## Bifunctional protein FolD (folD) in Clostridioides difficile

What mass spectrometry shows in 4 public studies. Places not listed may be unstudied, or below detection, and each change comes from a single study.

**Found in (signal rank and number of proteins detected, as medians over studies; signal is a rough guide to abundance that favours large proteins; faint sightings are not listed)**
cultured cells (Clostridioides difficile with Agathobacter rectalis) [no. 670 of 1700 (1 study)]
cultured cells [no. 880 of 1700 (2 studies, 840 to 930)]

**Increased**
Clostridioides difficile 630 grown anaerobically in mGAM medium; co-culture with Agathobacter rectalis vs mono-culture: 1.5-fold (n=4)
spores of Clostridioides difficile 630 vs vegetative cells of Clostridioides difficile 630 grown in culture; spores vs vegetative cells: 6.2-fold (n=3)

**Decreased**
Clostridioides difficile ATCC 9689 cells grown in RCM medium in a transwell bottom chamber; co-culture with Bifidobacterium longum (separated by transwell membrane, 10 h) vs monoculture: 2.7-fold (n=4)